# Dad1 Dolichyl-diphosphooligosaccharide--protein glycosyltransferase subunit DAD1, Mesocricetus auratus

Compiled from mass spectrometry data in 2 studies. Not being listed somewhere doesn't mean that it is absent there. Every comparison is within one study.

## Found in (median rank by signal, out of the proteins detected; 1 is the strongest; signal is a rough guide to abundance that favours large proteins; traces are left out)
- inferior colliculus: rank 1900 of 5000 (1 study)
- BHK-21 cells: rank 3800 of 7000 (1 study)

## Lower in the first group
- 4 °C cold exposure vs 37 °C [hamster BHK-21 fibroblast cells]: 1.4-fold (n=4)